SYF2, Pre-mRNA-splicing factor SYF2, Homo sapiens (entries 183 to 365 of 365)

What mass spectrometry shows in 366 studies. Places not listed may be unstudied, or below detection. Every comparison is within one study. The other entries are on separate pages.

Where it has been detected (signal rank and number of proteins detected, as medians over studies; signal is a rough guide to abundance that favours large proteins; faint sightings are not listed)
HMy2.C1R cells — rank 4500 of 7700 (1 study)
KG-1 cells — rank 4000 of 6000 (1 study)
osteoblasts — rank 4300 of 7100 (1 study)
stem cell-derived cerebral organoids — rank 3800 of 5600 (1 study)
PANC-1 cells — rank 4700 of 8200 (2 studies, 4000 to 5300)
GP2d cells — rank 4100 of 6200 (1 study)
ME-1 cells — rank 3900 of 5800 (1 study)
Mast97 cells — rank 4800 of 8700 (1 study)
HT-29 cells — rank 4700 of 8300 (4 studies, 2100 to 4800)
JJN-3 cells — rank 4800 of 8400 (1 study)
iPSC-derived neurons — rank 4500 of 7500 (2 studies, 3600 to 5500)
HT-1080 cells — rank 4300 of 6600 (2 studies, 3100 to 5400)
H441 cells — rank 4600 of 7700 (2 studies, 4500 to 4700)
HaCaT cells — rank 4800 of 8400 (3 studies, 3600 to 5400)
ARPE-19 cells — rank 4800 of 8300 (1 study)
OCI-Ly1 cells — rank 4700 of 7900 (1 study)
OCI-AML3 cells — rank 4100 of 6000 (1 study)
HaCaT cells (Homo sapiens with Human alphaherpesvirus 1) — rank 4000 of 5800 (1 study)
pericytes — rank 4300 of 6500 (1 study)
GSC456 glioblastoma stem cells — rank 4500 of 7000 (1 study)
CD34+ hematopoietic stem/progenitor cells — rank 4500 of 7000 (1 study)
293T cells — rank 4700 of 7600 (1 study)
MAST109 cells — rank 5000 of 8700 (1 study)
HUVEC-CS cells — rank 4100 of 5900 (1 study)
SEM cells — rank 4900 of 8100 (1 study)
PSN1 cells — rank 5100 of 8900 (1 study)
LNCaP cells — rank 4300 of 6300 (1 study)
293T cells (Homo sapiens with Severe acute respiratory syndrome coronavirus 2) — rank 4700 of 7600 (1 study)
MCF10A cells — rank 4600 of 7200 (3 studies, 3900 to 6100)
neural stem cells — rank 5000 of 8400 (2 studies, 3200 to 6900)
WM239A cells — rank 4600 of 7100 (1 study)
Huh7 cells (Homo sapiens with Severe acute respiratory syndrome coronavirus 2) — rank 4800 of 7600 (1 study)
A549-hACE2 cells — rank 4500 of 6700 (1 study)
MIA PaCa-2 cells — rank 4900 of 7800 (2 studies, 4200 to 5600)
Huh7 cells — rank 4800 of 7600 (7 studies, 3300 to 5600)
mesenchymal stem cells — rank 4800 of 7500 (1 study)
medulloblastoma — rank 4700 of 7200 (1 study)
iPSC-derived retinal pigment epithelium — rank 4900 of 7600 (1 study)
BT-20 cells — rank 5100 of 8100 (1 study)
Hep3B2.1-7 cells — rank 4600 of 6600 (1 study)
Ishikawa cells — rank 4600 of 6800 (1 study)
NCI-H929 cells — rank 5200 of 8500 (1 study)
cancer cell lines — rank 4700 of 6900 (2 studies, 4500 to 4900)
LM2 cells — rank 4900 of 7400 (1 study)
HFF-1 cells — rank 4800 of 7200 (2 studies, 3700 to 5900)
TIG-3 cells — rank 4600 of 6700 (1 study)
HFFF2 cells — rank 4700 of 6700 (1 study)
HFFF-TERT fibroblasts (Homo sapiens with human cytomegalovirus) — rank 4900 of 7300 (1 study)
microglia — rank 4800 of 7200 (1 study)
A549-hACE2 cells (Homo sapiens with Severe acute respiratory syndrome coronavirus 2) — rank 4700 of 6700 (1 study)
HFFF2 cells (Homo sapiens with Human betaherpesvirus 5) — rank 4700 of 6800 (1 study)
ovarian tumor — rank 5000 of 7300 (1 study)
iPSC-derived macrophages — rank 5600 of 9100 (1 study)
EBC-1 cells — rank 4900 of 7100 (1 study)
KCNR cells — rank 5500 of 8700 (1 study)
HUVEC — rank 5100 of 7500 (4 studies, 3600 to 6200)
lung — rank 5800 of 9800 (2 studies, 5700 to 6000)
LS1034 cells — rank 5300 of 7900 (1 study)
iPSC-derived neuronal cells — rank 5300 of 7600 (1 study)
COR-L24 cells — rank 5600 of 8500 (1 study)
TT cells — rank 5500 of 8100 (1 study)
aortic endothelial cells — rank 5700 of 8600 (1 study)
mammary xenograft tumor (Homo sapiens with Mus musculus) — rank 5600 of 8100 (1 study)
SW1463 cells — rank 5800 of 8600 (1 study)
brain endothelial cells — rank 5800 of 8500 (1 study)
lung endothelial cells — rank 5900 of 8500 (1 study)
kidney tubular epithelial cells — rank 6400 of 9200 (1 study)

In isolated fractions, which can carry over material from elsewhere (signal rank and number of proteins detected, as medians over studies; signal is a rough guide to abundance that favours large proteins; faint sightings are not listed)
HEK293F cells, nucleus — rank 1400 of 5100 (1 study)

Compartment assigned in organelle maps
nucleus — U2OS cells, NCI-H1568 cells, NCI-H1975 cells, NCI-H727 cells, Flp-In 293 cells, HEK293 cells, iNeurons
nucleus, including speckles — HCC827 cells, MCF7 cells, NCI-H322 cells, U251 cells

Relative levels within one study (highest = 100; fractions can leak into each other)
haematopoietic and lymphoid cancer cell lines 100, upper aerodigestive tract cancer cell lines 53, large intestine cancer cell lines 51, urinary tract cancer cells 50, down to thyroid cancer cells 22
embryoid bodies 100, induced pluripotent stem cells 84, foreskin fibroblasts 50
KYSE-270 cells 100, SU.86.86 cells 58, COR-L24 cells 26, TT cells 26
Huh-6 cells 100, HepG2 cells 91, HLF cells 73, HuH-1 cells 72, down to PH5CM-LTb1 cells 32
fractions of neural stem cells: nucleus 100, whole 22, cytosol 20
fractions of HEK293T cells: microsomes 100, REEP5-positive ER membrane vesicles 85, whole 32
fractions of HEK293T cells: microsomes 100, SEC61b-positive ER membrane vesicles 56, whole 31

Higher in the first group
gemcitabine (20 nM, 24 h) vs untreated — human A375 melanoma cells — 1.5x (n=3)
NS1 G184R vs NS1 G184 virus (F103/M106 background) — human A549 cells — quantified only in FM G184R (n=6)
NS1 G184R vs NS1 G184 virus (dsRNA-binding mutant, F103/M106 background) — human A549 cells — quantified only in dsRBD mutant FM G184R (n=6)
shRPL3 with RPL3L expression vs parental RPL3-expressing cells, both with doxycycline for 8 days — human AC16 cardiomyocyte cell line cells — 6.7x (n=3)
SARS-CoV-2 infection vs mock — primary human brain astrocytes cultured from healthy cortical tissue — 1.3x (n=3)
HIV-1 and SARS-CoV-2 co-infection vs mock — primary human brain astrocytes cultured from healthy cortical tissue — 1.5x (n=3)
IL-1β vs vehicle control — human HaCaT keratinocyte cell pellets — 2.9x (n=5)
AAV5 triple transfection (72 h) vs mock transfection — human FreeStyle 293-F (HEK293) suspension cells — 2x (n=3)
chronic heat stress 39 °C for 1 day vs 37 °C, wild type — human HEK293T cells — 3.7x (n=3)
MG132 vs DMSO in complete medium — human HEK293T cells — 1.8x (n=4)
MG132 vs DMSO in cysteine-free medium — human HEK293T cells — 1.8x (n=4)
MG132 (from 2 h after infection) vs no MG132, in vaccinia virus infection at 12 h — human HFFF-TERT fibroblasts — 2.6x (n=3)
MVA infection with cytosine arabinoside (18 h) vs mock-infected — human HFFF-TERT telomerase-immortalised foreskin fibroblasts — 1.6x (n=2)
8 uM Bortezomib (4 h) vs untreated, senescent cells — human IMR90 lung fibroblasts — 1.6x (n=4)
day 5 vs day 3 of doxycycline-induced NGN3 differentiation — human NGN3-inducible iPSC-derived neurons (NGN3m line) differentiated in culture — quantified only in Day 5 (n=3)
day 7 of differentiation vs day 0 iPSCs — human Ff-I01 iPSCs differentiated into hepatocyte-like cells in 2D culture — 1.5x (n=3)
chronic BRAF-inhibitor resistant vs parental, both DMSO-treated — human K029A melanoma cells — 1.4x (n=3)
large cell neuroendocrine carcinoma vs adenocarcinoma — early-stage non-small cell lung cancer tumours — 1.3x (n=10)
12 h after enzymatic dissociation vs undissociated monolayer — human induced pluripotent stem cell-derived retinal pigment epithelium monolayers — 1.7x (n=3)
48 h after enzymatic dissociation vs undissociated monolayer — human induced pluripotent stem cell-derived retinal pigment epithelium monolayers — 1.4x (n=3)
vemurafenib-resistant vs vemurafenib-sensitive parental cells — human RKO colon carcinoma cells — 1.5x (n=7)
10 µM TBBPA vs DMSO (8 days) — in vitro differentiated human SGBS adipocytes — 1.9x (n=4)
Bardoxolone vs DMSO — human U2OS cells — 1.8x (n=4)

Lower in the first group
PR8 wild-type influenza A virus infection vs mock — human A549 cells — quantified only in mock (n=6)
SARS-CoV-2 infection (24 h) vs mock — human A549-ACE2 cells — 1.8x (n=4)
EBV infection (4 days) vs uninfected — primary B cells isolated from human peripheral blood and cultured — 1.4x (n=3)
EBV infection (7 days) vs uninfected — primary B cells isolated from human peripheral blood and cultured — 1.6x (n=3)
EBV infection (14 days) vs uninfected — primary B cells isolated from human peripheral blood and cultured — 1.6x (n=3)
EBV infection (28 days) vs uninfected — primary B cells isolated from human peripheral blood and cultured — 1.8x (n=3)
SARS-CoV-2 infection (24 h) vs mock — human Calu-3 cells — 1.5x (n=3)
14 days of differentiation (PBS) vs undifferentiated — human neural stem cells differentiated in culture for 14 days vs human neural stem cells in culture — 1.8x (n=3)
BI03058451 (1 µM, 24 h) vs DMSO — human HEK293 cells — 1.7x (n=3)
cycloheximide (100 µg/ml, 24 h) vs DMSO — human HEK293 cells — 1.7x (n=3)
CC-885 (1 µM, 24 h) vs DMSO — human HEK293 cells — 1.6x (n=3)
DMAC1 knockout vs wild type — human HEK293T cells — quantified only in wild type (n=3)
acetaminophen plus interleukin-6 vs interleukin-6 alone — human HepG2 hepatoma cells — 1.6x (n=3)
vaccinia virus 18 h vs 18 h mock — human HFFF-TERT fibroblasts — 1.4x (n=3)
replicative senescent vs proliferative, both ATP-supplemented — NP-40-soluble fraction of human IMR90 lung fibroblasts — 1.7x (n=4)
induced hepatocytes vs iPSCs, both control — induced hepatocytes differentiated from human iPSCs in culture vs human induced pluripotent stem cells — 5.7x (n=5)
day 1 vs day 0 of neuronal differentiation — H9 human embryonic stem cells differentiating into induced neurons by NGN2 induction — 1.5x (n=2)
day 2 vs day 0 of neuronal differentiation — H9 human embryonic stem cells differentiating into induced neurons by NGN2 induction — 1.5x (n=2)
day 8 vs day 0 of neuronal differentiation — H9 human embryonic stem cells differentiating into induced neurons by NGN2 induction — 1.9x (n=2)
day 10 vs day 0 of neuronal differentiation — H9 human embryonic stem cells differentiating into induced neurons by NGN2 induction — 1.8x (n=2)
day 12 vs day 0 of neuronal differentiation — H9 human embryonic stem cells differentiating into induced neurons by NGN2 induction — 1.5x (n=2)
day 7 of neuronal induction vs undifferentiated iPSCs — human iPSC-derived cells carrying doxycycline-inducible NGN2, cultured feeder-free — 3.2x (n=3)
day 14 of neuronal induction vs undifferentiated iPSCs — human iPSC-derived cells carrying doxycycline-inducible NGN2, cultured feeder-free — 3.3x (n=3)
day 60 vs day 5 of maturation, cTnC D65A mutant — human iPSC-derived cardiomyocytes — quantified only in D65A day 5 (n=3)
day 17 of differentiation vs day 0 — human induced pluripotent stem cells differentiated into keratinocytes in culture — 1.9x (n=5)
1000 nM PTN vs untreated — human iPSC-derived microglia-like cells — 2.1x (n=4)
day 10 of neuronal differentiation vs undifferentiated iPSCs — human KOLF2.1J iPSCs differentiated into neurons in culture — 1.9x (n=5)
day 14 of neuronal differentiation vs undifferentiated iPSCs — human KOLF2.1J iPSCs differentiated into neurons in culture — 1.8x (n=5)
day 21 of neuronal differentiation vs undifferentiated iPSCs — human KOLF2.1J iPSCs differentiated into neurons in culture — 2.5x (n=5)
day 28 of neuronal differentiation vs undifferentiated iPSCs — human KOLF2.1J iPSCs differentiated into neurons in culture — 2x (n=5)
H1N1 (MOI 5, 48 h) vs mock infection — human iPSC-derived (KOLF2.1J) neurons differentiated for 21 days — quantified only in mock 48 h (n=3)
HSV-1 (MOI 0.1, 5 days) vs mock infection — human iPSC-derived (KOLF2.1J) neurons differentiated for 21 days — quantified only in mock 5 d (n=3)
HSV-1 (MOI 1, 5 days) vs mock infection — human iPSC-derived (KOLF2.1J) neurons differentiated for 21 days — quantified only in mock 5 d (n=3)
day 21 of differentiation vs day 0 iPSCs — human Ff-I01 iPSCs differentiated into hepatocyte-like cells in 2D culture — 1.5x (n=3)
LNCaP prostate cancer cells vs benign RWPE-1 cells, both in MEM — human LNCaP prostate cancer cells vs human RWPE-1 benign prostate epithelial cells — 1.7x (n=3)
day 15 of differentiation vs day 0, wild type — human LUHMES cells differentiated towards neurons in culture — 2.6x (n=3)
palbociclib (7 days) vs DMSO, in serum-containing medium — human MDA-MB-231 breast cancer cells — 2.4x (n=2)
palbociclib (7 days) vs DMSO, serum-free medium for the last 24 h — human MDA-MB-231 breast cancer cells — 2x (n=3)
E14 (1 µM, 18 h) vs DMSO — human MM.1S multiple myeloma cells — 1.7x (n=4)
PROTAC 43 (100 nM, 5 h) vs DMSO — human MV4-11 leukemia cells — 1.8x (n=4)
PROTAC 5a1 plus PROTAC 43 (100 nM each, 5 h) vs DMSO — human MV4-11 leukemia cells — 1.7x (n=4)
PROTAC 43 pretreatment vs DMSO pretreatment, both followed by a1dj (10 nM, 2 h) — human MV4-11 leukemia cells — 1.5x (n=4)
wheldone (1 µM, 24 h) vs DMSO — human OV231 ovarian cancer cells — 1.5x (n=3)
wheldone (1 µM, 24 h) vs DMSO — human OVCAR3 ovarian cancer cells — 1.5x (n=3)
JWJ-01-306 (5 days) vs DMSO — human pancreatic ductal adenocarcinoma cells — 1.9x (n=3)
5 uM brequinar (7 days) vs DMSO — human PaTu-8902 pancreatic cancer cells — 1.4x (n=3)
PC3 prostate cancer cells vs benign RWPE-1 cells, both in MEM — human PC3 prostate cancer cells vs human RWPE-1 benign prostate epithelial cells — 1.9x (n=3)
interleukin-6 plus diclofenac vs interleukin-6 alone (6 h) — primary human hepatocytes in culture — 3.8x (n=3)
day 3 vs day 0 of neuronal induction, 2D culture — human ReNcell neural stem cells differentiated into neurons — 1.7x (n=2)
day 8 vs day 0 of neuronal induction, 2D culture — human ReNcell neural stem cells differentiated into neurons — 2.1x (n=2)
day 18 vs day 0 of neuronal induction, 2D culture — human ReNcell neural stem cells differentiated into neurons — 2.6x (n=2)
day 8 vs day 0 of neuronal induction, 3D culture — human ReNcell neural stem cells differentiated into neurons — 1.8x (n=2)
day 18 vs day 0 of neuronal induction, 3D culture — human ReNcell neural stem cells differentiated into neurons — 2.4x (n=2)
palbociclib 6 days vs 2 days — human RPE1 cells arrested in G1 with palbociclib — 1.5x (n=3)
palbociclib alone (enlarged) vs palbociclib plus Torin1 for 6 days — human RPE1 cells arrested in G1 with palbociclib — 1.6x (n=3)
enlarged cells vs contact-inhibited cells, both in palbociclib for 6 days — human RPE1 cells arrested in G1 with palbociclib — 1.6x (n=3)
retinoic acid (7 days) vs vehicle — human SH-SY5Y neuroblastoma cells — 2.1x (n=3)
FT671 vs DMSO, undifferentiated — human SH-SY5Y neuroblastoma cells — 1.6x (n=3)
day 90 vs day 60 — intact dorsal forebrain-enriched telencephalic organoids grown from human H9 embryonic stem cells — 1.3x (n=3)
DON vs untreated — human U937 promonocytic cells — 1.4x (n=3)
DON plus prostratin vs untreated — human U937 promonocytic cells — 1.5x (n=3)
aging vs control — human WI-38 fibroblast cells — 2.3x

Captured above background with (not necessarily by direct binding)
FLAG-PLIN5(Δ461-463) pull-down vs FLAG-β-Gal pull-down — anti-FLAG pull-downs from human AC16 cardiomyocytes — 2.7x (n=3)
BirA*-ARGLU1 pull-down vs BirA* alone, both vehicle-treated — BioID streptavidin pull-downs of BirA*-ARGLU1 from human Flp-In T-REx 293 cells vs streptavidin pull-downs of BirA* control from human Flp-In T-REx 293 cells — quantified only in ARGLU1 vehicle (n=2)
full-length RNPS1-UltraID vs NLS-UltraID control — streptavidin pull-downs of biotinylated proteins from human HEK293 Flp-In T-REx cells expressing Myc-UltraID constructs — quantified only in RNPS1 full-length (n=4)
EGFP-MAST1 truncation mast116 pull-down vs EGFP alone — GFP-Trap pull-downs from human HEK293 cells overexpressing EGFP-tagged constructs — 14x (n=3)
EGFP-MAST1 truncation mast168 pull-down vs EGFP alone — GFP-Trap pull-downs from human HEK293 cells overexpressing EGFP-tagged constructs — 14x (n=3)
BioID-Myc-EYA4 pull-down vs BioID-Myc alone — streptavidin pull-downs of biotinylated proteins from human HEK293T cells expressing BioID-Myc constructs — 3.3x (n=4)
CEP70 CC1-2 fragment pull-down vs RAF1 control pull-down — anti-FLAG pull-downs from human HEK293T cells transfected with N-terminal Strep-Flag-tagged constructs — quantified only in CEP70 CC1-2 (n=6)
SRSF7-GFP pull-down vs GFP alone, both with DMSO-free untreated cells — anti-GFP pull-downs from human MDA-MB-231 cells expressing SRSF7-GFP vs anti-GFP pull-downs from human MDA-MB-231 cells expressing GFP — 6.4x (n=4)
HA-RPB3 pull-down vs untagged control pull-down — anti-HA pull-downs of the chromatin fraction from human U2OS SPT6-AID cells — quantified only in HA-RPB3 control (n=3)
MCL1 pull-down vs control IgG, in HUWE1 siRNA cells — immunoprecipitates from human U2OS cells — quantified only in MCL1 IP, HUWE1 knockdown (n=3)

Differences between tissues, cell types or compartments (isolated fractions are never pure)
nucleus vs cytosol, resting cells — Homo sapiens CD4+ T cells — 2.2x higher (n=3)
fibroblasts vs iPSCs — Homo sapiens — 1.7x lower (n=3)
nuclear fraction vs cytoplasmic fraction — Homo sapiens HEK293F cells — 4.6x higher (n=4)
microsomes vs cell lysate — human HEK293T cells expressing cleavable epitope-tagged REEP5 — 3x higher (n=3)
microsomes vs cell lysate — human HEK293T cells expressing cleavable epitope-tagged SEC61b — 3.1x higher (n=3)
HT-29 cells vs iPSCs — Homo sapiens — 1.3x higher (n=3)
nucleus vs whole cell input — human neural stem cells — 4.2x higher (n=4)
nucleus vs cytosol — human neural stem cells — 4.6x higher (n=4)

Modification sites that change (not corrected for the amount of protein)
K228 acetylation (O95926): MS-275 (3 µM, 24 h) vs untreated — human HAP1 cells — 1.6x lower (n=3)
K97 acetylation (O95926): MS-275 (3 µM, 24 h) vs untreated — human HAP1 cells — 1.3x lower (n=3)
S13 phosphorylation (O95926): 10% serum (10 min) vs untreated — human ML-1 cells — 2.7x higher (n=4)